Title: NCU03486, C3H1-type domain-containing protein in Neurospora crassa

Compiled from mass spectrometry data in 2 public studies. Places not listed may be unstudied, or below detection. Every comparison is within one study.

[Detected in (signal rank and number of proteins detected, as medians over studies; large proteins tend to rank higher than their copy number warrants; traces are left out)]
• mycelium	#1100 of 3600 (1 study)
• conidia	#1700 of 3600 (1 study)
• cultured cells	#2000 of 3600 (1 study)